**Escherichia coli yfgG – Protein YfgG**

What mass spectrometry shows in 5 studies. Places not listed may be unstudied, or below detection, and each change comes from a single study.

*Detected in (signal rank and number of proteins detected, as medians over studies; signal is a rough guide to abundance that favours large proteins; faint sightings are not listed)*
• cultured cells: rank 1700 of 2600 (3 studies, 1100 to 1900)

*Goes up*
• Escherichia coli K-12 MG1655 cells in late stationary phase LB culture; tsp deletion vs wild type: 6.2× (n=3)

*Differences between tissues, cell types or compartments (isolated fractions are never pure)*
• Escherichia coli K-12 MG1655 cells grown in LB to early stationary phase; Tris/SDS-soluble fraction vs Tris-soluble fraction: quantified only in SDS-soluble (n=3)